== Proteome of mouse preadipocytes differentiating into beige adipocytes in culture [1-370 of 4070] ==

Mouse preadipocytes were grown in culture and induced to differentiate toward beige adipocytes. Beige adipocytes are inducible thermogenic fat cells that can express UCP1 and burn fatty acids to make heat. Samples from different stages of this time course were combined here. The whole-cell proteome was measured with isobaric tags as part of a study that also mapped protein N-termini to follow proteolytic processing during differentiation.

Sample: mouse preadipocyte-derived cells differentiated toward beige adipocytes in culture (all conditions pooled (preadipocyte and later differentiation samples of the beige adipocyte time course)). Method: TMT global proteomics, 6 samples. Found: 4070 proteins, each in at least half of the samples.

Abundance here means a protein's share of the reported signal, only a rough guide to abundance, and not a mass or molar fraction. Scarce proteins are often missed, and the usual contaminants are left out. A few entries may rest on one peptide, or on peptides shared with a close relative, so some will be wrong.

symbol	protein_id	name	abundance (ppm)
Eno1	P17182	Alpha-enolase	38000
Vim	P20152	Vimentin	35000
Pgk1	P09411	Phosphoglycerate kinase 1	28000
H2bc18	Q64525	Histone H2B type 2-B	26000
Fabp5	Q05816	Fatty acid-binding protein 5	24000
H3c1	P68433	Histone H3.1	18000
Eef1a1	P10126	Elongation factor 1-alpha 1	15000
Gapdh	P16858	Glyceraldehyde-3-phosphate dehydrogenase	14000
Rps28	P62858	Small ribosomal subunit protein eS28	12000
Rps21	Q9CQR2	Small ribosomal subunit protein eS21	12000
Phgdh	Q61753	D-3-phosphoglycerate dehydrogenase	12000
Acaa2	Q8BWT1	3-ketoacyl-CoA thiolase, mitochondrial	11000
Prdx1	P35700	Peroxiredoxin-1	11000
Lmna	P48678	Prelamin-A/C	7900
Aldoa	P05064	Fructose-bisphosphate aldolase A	7700
H2ax	P27661	Histone H2AX	7300
Cyb5r3	Q9DCN2	NADH-cytochrome b5 reductase 3	7100
H2aj	Q8R1M2	Histone H2A.J	7100
Phb1	P67778	Prohibitin 1	6500
Ppia	P17742	Peptidyl-prolyl cis-trans isomerase A	6200
Dld	O08749	Dihydrolipoyl dehydrogenase, mitochondrial	6100
Actb	Q3UBQ4	Actin, cytoplasmic 1	6000
Rps2	P25444	Small ribosomal subunit protein uS5	5500
Anxa1	P10107	Annexin A1	4900
Pcx	E9QPD7	Pyruvate carboxylase	4800
Q91V76	Q91V76	Ester hydrolase C11orf54 homolog	4700
Lgals3	P16110	Galectin-3	4600
Cars1	Q9ER72	Cysteine--tRNA ligase, cytoplasmic	4600
Acp1	Q9D358	Low molecular weight phosphotyrosine protein phosphatase	4600
Npm1	Q61937	Nucleophosmin	4200
Rps29	P62274	Small ribosomal subunit protein uS14	4200
Hnrnpm	Q9D0E1	Heterogeneous nuclear ribonucleoprotein M	4000
Uqcrh	P99028	Cytochrome b-c1 complex subunit 6, mitochondrial	4000
Myh9	Q8VDD5	Myosin-9	3900
Gpd1	P13707	Glycerol-3-phosphate dehydrogenase [NAD(+)], cytoplasmic	3800
Ndufs1	Q91VD9	NADH-ubiquinone oxidoreductase 75 kDa subunit, mitochondrial	3700
Lasp1	Q61792	LIM and SH3 domain protein 1	3700
Srsf3	P84104	Serine/arginine-rich splicing factor 3	3600
Hnrnpu	Q8VEK3	Heterogeneous nuclear ribonucleoprotein U	3600
Sfpq	Q8VIJ6	Splicing factor, proline- and glutamine-rich	3600
Eef2	P58252	Elongation factor 2	3600
Hadhb	Q99JY0	Trifunctional enzyme subunit beta, mitochondrial	3500
Srsf1	Q6PDM2	Serine/arginine-rich splicing factor 1	3500
Cnbp	P53996	CCHC-type zinc finger nucleic acid binding protein	3500
Vcp	Q01853	Transitional endoplasmic reticulum ATPase	3500
Sec61b	Q9CQS8	Protein transport protein Sec61 subunit beta	3300
Rbm3	O89086	RNA-binding protein 3	3300
Aco2	Q99KI0	Aconitate hydratase, mitochondrial	3200
Tagln2	Q9WVA4	Transgelin-2	3200
Eif4b	Q8BGD9	Eukaryotic translation initiation factor 4B	3000
Psma7	Q9Z2U0	Proteasome subunit alpha type-7	3000
Pdia3	P27773	Protein disulfide-isomerase A3	2900
Prdx4	O08807	Peroxiredoxin-4	2900
Ddx3x	Q62167	ATP-dependent RNA helicase DDX3X	2800
Gsn	P13020	Gelsolin	2800
Grn	P28798	Progranulin	2800
Tpi1	P17751	Triosephosphate isomerase	2700
Psmb10	O35955	Proteasome subunit beta type-10	2700
Cavin1	O54724	Caveolae-associated protein 1	2700
Sod1	P08228	Superoxide dismutase [Cu-Zn]	2700
Sdha	Q8K2B3	Succinate dehydrogenase [ubiquinone] flavoprotein subunit, mitochondrial	2700
Chchd3	Q9CRB9	MICOS complex subunit Mic19	2600
Hnrnpl	Q8R081	Heterogeneous nuclear ribonucleoprotein L	2500
Plec	Q9QXS1	Plectin	2500
Ahnak	E9Q616	AHNAK nucleoprotein	2400
Cat	Q3TVZ1	Catalase	2400
Ddx5	Q61656	Probable ATP-dependent RNA helicase DDX5	2400
Anxa2	P07356	Annexin A2	2300
Ptges3	Q9R0Q7	Prostaglandin E synthase 3	2300
Plin1	Q8CGN5	Perilipin-1	2300
Vapa	Q9WV55	Vesicle-associated membrane protein-associated protein A	2300
Glul	P15105	Glutamine synthetase	2300
Rpl14	Q9CR57	Large ribosomal subunit protein eL14	2300
Hspa9	P38647	Stress-70 protein, mitochondrial	2200
Rrbp1	Q99PL5	Ribosome-binding protein 1	2100
Acaa1a	Q921H8	3-ketoacyl-CoA thiolase A, peroxisomal	2100
Uba52	P62984	Ubiquitin-ribosomal protein eL40 fusion protein	2100
Pdap1	Q3UHX2	28 kDa heat- and acid-stable phosphoprotein	2100
Hnrnpa1	P49312	Heterogeneous nuclear ribonucleoprotein A1	2100
Hspg2	B1B0C7	Basement membrane-specific heparan sulfate proteoglycan core protein	2100
Por	P37040	NADPH--cytochrome P450 reductase	2100
Fkbp2	P45878	Peptidyl-prolyl cis-trans isomerase FKBP2	2100
Serbp1	Q9CY58	SERPINE1 mRNA-binding protein 1	2000
Hspd1	P63038	60 kDa heat shock protein, mitochondrial	2000
Fn1	P11276	Fibronectin	2000
H1-2	P15864	Histone H1.2	2000
Hnrnpa2b1	O88569	Heterogeneous nuclear ribonucleoproteins A2/B1	2000
Pla2g12a	Q9EPR2	Group XIIA secretory phospholipase A2	2000
Tpm3	P21107	Tropomyosin alpha-3 chain	1900
Hnrnpab	Q99020	Heterogeneous nuclear ribonucleoprotein A/B	1900
Uqcrfs1	Q9CR68	Cytochrome b-c1 complex subunit Rieske, mitochondrial	1900
Lpl	P11152	Lipoprotein lipase	1900
Pcna	P17918	Proliferating cell nuclear antigen	1900
H4c1	P62806	Histone H4	1800
Cs	Q9CZU6	Citrate synthase, mitochondrial	1800
Atp5f1a	Q03265	ATP synthase F(1) complex subunit alpha, mitochondrial	1700
Cbx3	P23198	Chromobox protein homolog 3	1700
Cald1	E9QA16	Caldesmon 1	1700
Map4	P27546	Microtubule-associated protein 4	1700
Mbnl1	Q9JKP5	Muscleblind-like protein 1	1600
Tubb5	P99024	Tubulin beta-5 chain	1600
Grpel1	Q99LP6	GrpE protein homolog 1, mitochondrial	1600
Eef1b	O70251	Elongation factor 1-beta	1600
Bzw1	Q9CQC6	eIF5-mimic protein 2	1600
Ywhab	Q9CQV8	14-3-3 protein beta/alpha	1500
Ubxn1	Q922Y1	UBX domain-containing protein 1	1500
Anxa6	P14824	Annexin A6	1500
Rpl8	P62918	Large ribosomal subunit protein uL2	1500
Cox17	P56394	Cytochrome c oxidase copper chaperone	1500
Jpt1	P97825	Jupiter microtubule associated homolog 1	1400
Fh	P97807	Fumarate hydratase, mitochondrial	1400
P4hb	P09103	Protein disulfide-isomerase	1400
Msn	P26041	Moesin	1400
Cdv3	Q4VAA2	Protein CDV3	1400
Fam136a	Q9CR98	Protein FAM136A	1400
Atp5f1e	P56382	ATP synthase F(1) complex subunit epsilon, mitochondrial	1400
Snu13	Q9D0T1	NHP2-like protein 1	1400
Flna	Q8BTM8	Filamin-A	1400
P4ha1	Q60715	Prolyl 4-hydroxylase subunit alpha-1	1400
Atp5pd	Q9DCX2	ATP synthase peripheral stalk subunit d, mitochondrial	1300
Trim28	Q62318	Transcription intermediary factor 1-beta	1300
Polr2m	Q6P6I6	DNA-directed RNA polymerase II subunit GRINL1A	1300
Eci1	P42125	Enoyl-CoA delta isomerase 1, mitochondrial	1300
Ubap2l	Q80X50	Ubiquitin-associated protein 2-like	1300
Carhsp1	Q9CR86	Calcium-regulated heat stable protein 1	1300
Anxa4	P97429	Annexin A4	1300
Pkm	P52480	Pyruvate kinase PKM	1300
Rpl23a	P62751	Large ribosomal subunit protein uL23	1300
Pabpc1	P29341	Polyadenylate-binding protein 1	1300
Atp5po	Q9DB20	ATP synthase peripheral stalk subunit OSCP, mitochondrial	1300
Dpysl2	O08553	Dihydropyrimidinase-related protein 2	1300
Fbln2	P37889	Fibulin-2	1200
Matr3	Q8K310	Matrin-3	1200
Atp5if1	O35143	ATPase inhibitor, mitochondrial	1200
Rps10	P63325	Small ribosomal subunit protein eS10	1200
Cct3	P80318	T-complex protein 1 subunit gamma	1200
Ddx17	Q501J6	Probable ATP-dependent RNA helicase DDX17	1200
Rps5	D3YYM6	Small ribosomal subunit protein uS7	1200
Ppa1	Q9D819	Inorganic pyrophosphatase	1200
Hint1	P70349	Adenosine 5'-monophosphoramidase HINT1	1200
Hspa5	P20029	Endoplasmic reticulum chaperone BiP	1200
Tln1	P26039	Talin-1	1200
Sumf2	Q8BPG6	Inactive C-alpha-formylglycine-generating enzyme 2	1200
Hnrnpa3	Q8BG05	Heterogeneous nuclear ribonucleoprotein A3	1200
Ndufv3	Q8BK30	NADH dehydrogenase [ubiquinone] flavoprotein 3, mitochondrial	1200
Mt1	P02802	Metallothionein-1	1100
Hmgn1	P18608	Non-histone chromosomal protein HMG-14	1100
Phf5a	P83870	PHD finger-like domain-containing protein 5A	1100
Rbbp7	Q60973	Histone-binding protein RBBP7	1100
Cox5a	P12787	Cytochrome c oxidase subunit 5A, mitochondrial	1100
H1-4	P43274	Histone H1.4	1100
Rpl4	Q9D8E6	Large ribosomal subunit protein uL4	1100
Capg	Q99LB4	Macrophage-capping protein	1100
Myl4	P09541	Myosin light chain 4	1100
Ube2n	P61089	Ubiquitin-conjugating enzyme E2 N	1100
Hnrnpul2	Q00PI9	Heterogeneous nuclear ribonucleoprotein U-like protein 2	1100
Rps14	P62264	Small ribosomal subunit protein uS11	1100
Cbx5	Q61686	Chromobox protein homolog 5	1100
Immt	Q8CAQ8	MICOS complex subunit Mic60	1100
Hadh	Q61425	Hydroxyacyl-coenzyme A dehydrogenase, mitochondrial	1000
Srm	Q64674	Spermidine synthase	1000
Aars1	Q8BGQ7	Alanine--tRNA ligase, cytoplasmic	1000
Plpbp	Q9Z2Y8	Pyridoxal phosphate homeostasis protein	1000
Tp53	P02340	Cellular tumor antigen p53	1000
Idh3a	Q9D6R2	Isocitrate dehydrogenase [NAD] subunit alpha, mitochondrial	1000
Tjp2	Q9Z0U1	Tight junction protein 2	990
Rps20	P60867	Small ribosomal subunit protein uS10	970
Ermp1	Q3UVK0	Endoplasmic reticulum metallopeptidase 1	970
Bclaf1	Q8K019	Bcl-2-associated transcription factor 1	950
St13	Q99L47	Hsc70-interacting protein	950
Hspa8	P63017	Heat shock cognate 71 kDa protein	950
Pcnp	Q6P8I4	PEST proteolytic signal-containing nuclear protein	950
Rpl24	Q8BP67	Large ribosomal subunit protein eL24	940
Hnrnpf	Q9Z2X1	Heterogeneous nuclear ribonucleoprotein F	940
Acaa1b	Q8VCH0	3-ketoacyl-CoA thiolase B, peroxisomal	930
Atf7ip	Q7TT18	Activating transcription factor 7-interacting protein 1	930
Rpl29	P47915	Large ribosomal subunit protein eL29	930
Srsf2	Q62093	Serine/arginine-rich splicing factor 2	910
Eif4h	Q9WUK2	Eukaryotic translation initiation factor 4H	900
Snrpg	P62309	Small nuclear ribonucleoprotein G	900
Cox5b	P19536	Cytochrome c oxidase subunit 5B, mitochondrial	890
Chchd6	Q91VN4	MICOS complex subunit Mic25	880
Ifi35	Q9D8C4	Interferon-induced 35 kDa protein homolog	880
Ssr1	Q9CY50	Translocon-associated protein subunit alpha	860
Tkt	P40142	Transketolase	850
Eif3a	P23116	Eukaryotic translation initiation factor 3 subunit A	840
Gdi1	P50396	Rab GDP dissociation inhibitor alpha	840
Atp5pf	P97450	ATP synthase peripheral stalk subunit F6, mitochondrial	840
Tra2b	P62996	Transformer-2 protein homolog beta	830
Pdlim1	O70400	PDZ and LIM domain protein 1	820
Rpl3	P27659	Large ribosomal subunit protein uL3	820
Cisd3	B1AR13	CDGSH iron-sulfur domain-containing protein 3, mitochondrial	820
Fasn	P19096	Fatty acid synthase	820
Mtarc2	Q922Q1	Mitochondrial amidoxime reducing component 2	820
Mcm2	P97310	DNA replication licensing factor MCM2	820
Nsfl1c	Q9CZ44	NSFL1 cofactor p47	820
Ifi204	P0DOV2	Interferon-activable protein 204	820
Septin9	A2A6U3	Septin-9	820
Cbr3	Q8K354	Carbonyl reductase [NADPH] 3	820
Acat1	Q8QZT1	Acetyl-CoA acetyltransferase, mitochondrial	820
Ube2m	P61082	NEDD8-conjugating enzyme Ubc12	810
Nono	Q99K48	Non-POU domain-containing octamer-binding protein	810
Tmpo	Q61029	Lamina-associated polypeptide 2, isoforms beta/delta/epsilon/gamma	810
Larp4	Q8BWW4	La-related protein 4	800
Ptms	Q66JR8	Ptms protein	790
Eif4g1	E9PVC5	Eukaryotic translation initiation factor 4, gamma 1	790
Capn2	O08529	Calpain-2 catalytic subunit	790
Hspe1	Q64433	10 kDa heat shock protein, mitochondrial	780
Cavin2	Q63918	Caveolae-associated protein 2	780
Fah	P35505	Fumarylacetoacetase	770
Lrp1	Q91ZX7	Prolow-density lipoprotein receptor-related protein 1	770
Hspb8	Q9JK92	Heat shock protein beta-8	760
Uba1	Q02053	Ubiquitin-like modifier-activating enzyme 1	760
Parp1	Q3TF18	Poly [ADP-ribose] polymerase	760
Hadha	Q8BMS1	Trifunctional enzyme subunit alpha, mitochondrial	760
Cnpy2	Q9QXT0	Protein canopy homolog 2	750
Epb41l2	O70318	Band 4.1-like protein 2	750
Vcan	E9PYH0	Versican core protein	750
Txndc5	Q91W90	Thioredoxin domain-containing protein 5	750
Pakap	O54931	PALM2-AKAP2 fusion protein	740
Rtcb	Q99LF4	RNA-splicing ligase RtcB homolog	740
Pdha1	P35486	Pyruvate dehydrogenase E1 component subunit alpha, somatic form, mitochondrial	730
Pcbp1	P60335	Poly(rC)-binding protein 1	730
Cnn3	Q9DAW9	Calponin-3	720
Mgll	O35678	Monoglyceride lipase	720
Glud1	P26443	Glutamate dehydrogenase 1, mitochondrial	710
Pspc1	Q8R326	Paraspeckle component 1	710
Rps6	P62754	Small ribosomal subunit protein eS6	700
Rpl32	P62911	Large ribosomal subunit protein eL32	690
Smc1a	Q9CU62	Structural maintenance of chromosomes protein 1A	680
Colgalt1	Q8K297	Procollagen galactosyltransferase 1	680
Rps6ka3	P18654	Ribosomal protein S6 kinase alpha-3	670
Ppp1r12a	Q9DBR7	Protein phosphatase 1 regulatory subunit 12A	670
Sdf2	Q9DCT5	Stromal cell-derived factor 2	660
Son	Q9QX47	Protein SON	660
Cmpk2	Q3U5Q7	UMP-CMP kinase 2, mitochondrial	650
Coro1b	Q9WUM3	Coronin-1B	650
Psmc1	P62192	26S proteasome regulatory subunit 4	640
Rpl7a	P12970	Large ribosomal subunit protein eL8	640
Nucks1	Q80XU3	Nuclear ubiquitous casein and cyclin-dependent kinase substrate 1	640
Rps26	P62855	Small ribosomal subunit protein eS26	630
Rnaseh2c	Q9CQ18	Ribonuclease H2 subunit C	630
Dlat	Q8BMF4	Dihydrolipoyllysine-residue acetyltransferase component of pyruvate dehydrogenase complex, mitochondrial	620
H2bc7	P10853	Histone H2B type 1-F/J/L	620
H1-5	P43276	Histone H1.5	620
Atxn2l	Q7TQH0	Ataxin-2-like protein	620
Etfb	Q9DCW4	Electron transfer flavoprotein subunit beta	620
Arpc5	Q9CPW4	Actin-related protein 2/3 complex subunit 5	620
Atad1	Q9D5T0	Outer mitochondrial transmembrane helix translocase	610
Cast	P51125	Calpastatin	610
Gfm1	Q8K0D5	Elongation factor G, mitochondrial	610
Hk2	O08528	Hexokinase-2	610
Scamp3	O35609	Secretory carrier-associated membrane protein 3	600
Flnc	Q8VHX6	Filamin-C	600
Hdlbp	Q8VDJ3	Vigilin	590
Oxct1	Q9D0K2	Succinyl-CoA:3-ketoacid coenzyme A transferase 1, mitochondrial	590
Numa1	E9Q7G0	Nuclear mitotic apparatus protein 1	590
Hells	Q60848	Lymphocyte-specific helicase	580
Fam162a	Q9D6U8	Protein FAM162A	580
Ywhaz	P63101	14-3-3 protein zeta/delta	580
Wbp11	Q923D5	WW domain-binding protein 11	570
Senp1	P59110	Sentrin-specific protease 1	570
Mfap1a	C0HKD8	Microfibrillar-associated protein 1A	570
Adipor2	Q8BQS5	Adiponectin receptor protein 2	570
Psma1	Q9R1P4	Proteasome subunit alpha type-1	570
Ptbp1	P17225	Polypyrimidine tract-binding protein 1	570
Rpl18a	P62717	Large ribosomal subunit protein eL20	570
Rbm14	Q8C2Q3	RNA-binding protein 14	560
Anp32a	O35381	Acidic leucine-rich nuclear phosphoprotein 32 family member A	560
Dctn1	E9Q3M3	Dynactin subunit 1	560
Gm2a	Q60648	Ganglioside GM2 activator	560
Eef1g	Q9D8N0	Elongation factor 1-gamma	560
Pcbp2	Q61990	Poly(rC)-binding protein 2	560
Fabp4	P04117	Fatty acid-binding protein, adipocyte	560
Shmt2	Q9CZN7	Serine hydroxymethyltransferase, mitochondrial	550
Rps4x	P62702	Small ribosomal subunit protein eS4	550
Snd1	Q78PY7	Staphylococcal nuclease domain-containing protein 1	550
Coa7	Q921H9	Cytochrome c oxidase assembly factor 7	550
Hnrnpk	P61979	Heterogeneous nuclear ribonucleoprotein K	540
Lgals1	P16045	Galectin-1	540
Vapb	Q8BH80	Vesicle-associated membrane protein, associated protein B and C	540
Nusap1	Q9ERH4	Nucleolar and spindle-associated protein 1	540
Col4a2	P08122	Collagen alpha-2(IV) chain	540
Bag3	Q9JLV1	BAG family molecular chaperone regulator 3	530
Srrm2	Q8BTI8	Serine/arginine repetitive matrix protein 2	530
H2-K1	P01901	H-2 class I histocompatibility antigen, K-B alpha chain	520
Btf3l4	Q9CQH7	Transcription factor BTF3 homolog 4	520
Ndufa9	Q9DC69	NADH dehydrogenase [ubiquinone] 1 alpha subcomplex subunit 9, mitochondrial	520
Tpm1	E9Q453	Tropomyosin 1, alpha	520
Txn	P10639	Thioredoxin	520
Zranb2	Q9R020	Zinc finger Ran-binding domain-containing protein 2	520
Afdn	Q9QZQ1	Afadin	520
Acsl1	P41216	Long-chain-fatty-acid--CoA ligase 1	520
Fkbp9	Q9Z247	Peptidyl-prolyl cis-trans isomerase FKBP9	520
Mavs	Q8VCF0	Mitochondrial antiviral-signaling protein	510
Tufm	Q8BFR5	Elongation factor Tu, mitochondrial	510
Acot2	Q9QYR9	Acyl-coenzyme A thioesterase 2, mitochondrial	500
Hmgn2	P09602	Non-histone chromosomal protein HMG-17	500
Flnb	Q80X90	Filamin-B	500
Ube2l3	P68037	Ubiquitin-conjugating enzyme E2 L3	500
Ddt	O35215	D-dopachrome decarboxylase	500
Col1a2	Q01149	Collagen alpha-2(I) chain	500
Tgm2	P21981	Protein-glutamine gamma-glutamyltransferase 2	500
Psme1	P97371	Proteasome activator complex subunit 1	490
Arfgap2	Q99K28	ADP-ribosylation factor GTPase-activating protein 2	490
Cops8	Q8VBV7	COP9 signalosome complex subunit 8	490
Acat2	Q8CAY6	Acetyl-CoA acetyltransferase, cytosolic	490
Eif2a	Q8BJW6	Eukaryotic translation initiation factor 2A	490
Txn2	P97493	Thioredoxin, mitochondrial	490
Pgp	Q8CHP8	Glycerol-3-phosphate phosphatase	490
Hcfc1	Q61191	Host cell factor 1	490
Me1	P06801	NADP-dependent malic enzyme	490
Txndc17	Q9CQM5	Thioredoxin domain-containing protein 17	490
Tor3a	Q9ER38	Torsin-3A	480
Rpl28	P41105	Large ribosomal subunit protein eL28	480
Atp5f1b	P56480	ATP synthase F(1) complex catalytic subunit beta, mitochondrial	480
Nup98	Q6PFD9	Nuclear pore complex protein Nup98-Nup96	480
Sf3b1	Q99NB9	Splicing factor 3B subunit 1	480
Acadvl	P50544	Very long-chain specific acyl-CoA dehydrogenase, mitochondrial	480
Mt2	P02798	Metallothionein-2	470
Psme2	P97372	Proteasome activator complex subunit 2	470
Ppp1r2	Q9DCL8	Protein phosphatase inhibitor 2	470
Dnm1l	Q8K1M6	Dynamin-1-like protein	470
Sun2	Q8BJS4	SUN domain-containing protein 2	470
Hnrnpc	Q9Z204	Heterogeneous nuclear ribonucleoproteins C1/C2	460
Tns1	A0A087WQM0	Tensin-1	460
Parp3	Q3ULW8	Protein mono-ADP-ribosyltransferase PARP3	460
Hmgn5	Q9JL35	High mobility group nucleosome-binding domain-containing protein 5	460
Hmgn3	Q9DCB1	High mobility group nucleosome-binding domain-containing protein 3	460
Npm3	Q9CPP0	Nucleoplasmin-3	450
Mdh2	P08249	Malate dehydrogenase, mitochondrial	450
Eif3c	Q8R1B4	Eukaryotic translation initiation factor 3 subunit C	450
Tax1bp3	Q9DBG9	Tax1-binding protein 3	450
Cbr1	P48758	Carbonyl reductase [NADPH] 1	450
Sap18b	E9Q317	Histone deacetylase complex subunit SAP18	440
Larp1	Q6ZQ58	La-related protein 1	440
Pgam1	Q9DBJ1	Phosphoglycerate mutase 1	440
Atp6v1g1	Q9CR51	V-type proton ATPase subunit G 1	440
Eif4a1	P60843	Eukaryotic initiation factor 4A-I	440
G3bp1	P97855	Ras GTPase-activating protein-binding protein 1	430
Nid1	P10493	Nidogen-1	430
Fgfr1	P16092	Fibroblast growth factor receptor 1	430
Lap3	Q9CPY7	Cytosol aminopeptidase	430
Btf3	Q64152	Transcription factor BTF3	430
Hexim1	Q8R409	Protein HEXIM1	420
Efhd2	Q9D8Y0	EF-hand domain-containing protein D2	420
Atp6v1b2	P62814	V-type proton ATPase subunit B, brain isoform	420
Zc3hav1	Q3UPF5	Zinc finger CCCH-type antiviral protein 1	420
Jpt2	Q6PGH2	Jupiter microtubule associated homolog 2	420
Psma5	Q9Z2U1	Proteasome subunit alpha type-5	410
Atxn2	A0A286YDU2	Ataxin 2	410
Aldh6a1	Q9EQ20	Methylmalonate-semialdehyde/malonate-semialdehyde dehydrogenase [acylating], mitochondrial	410
Timm50	Q9D880	Mitochondrial import inner membrane translocase subunit TIM50	410
Lmnb1	P14733	Lamin-B1	410
Canx	P35564	Calnexin	410
Inafm2	A0A1L1STD6	InaF motif containing 2	410
Rpl36	Q5M9L1	60S ribosomal protein L36	400
Itsn1	Q9Z0R4	Intersectin-1	400
Cdc5l	Q6A068	Cell division cycle 5-like protein	400
Srsf10	Q9R0U0	Serine/arginine-rich splicing factor 10	400
Eif3i	Q9QZD9	Eukaryotic translation initiation factor 3 subunit I	400
Vdac1	Q60932	Non-selective voltage-gated ion channel VDAC1	400
B2m	P01887	Beta-2-microglobulin	400
Ca3	P16015	Carbonic anhydrase 3	400
Khdrbs1	Q60749	KH domain-containing, RNA-binding, signal transduction-associated protein 1	390
Pdia4	P08003	Protein disulfide-isomerase A4	390
Ctsz	Q9WUU7	Cathepsin Z	390
Myg1	Q9JK81	MYG1 exonuclease	390
Ahcyl2	F8WGT1	S-adenosylhomocysteine hydrolase-like 2	390
Psmd11	Q8BG32	26S proteasome non-ATPase regulatory subunit 11	390

Glycolytic enzymes (enolase, phosphoglycerate kinase, GAPDH, aldolase A), vimentin, core histones and small ribosomal proteins lead the list, as expected for a mesenchymal cell culture. Lipid-handling proteins typical of developing adipocytes also rank high, among them fatty acid-binding protein 5, cytoplasmic glycerol-3-phosphate dehydrogenase, pyruvate carboxylase and the mitochondrial beta-oxidation enzymes Acaa2 and Hadhb. Because undifferentiated and differentiating cells are pooled, this list mixes preadipocyte and adipocyte features.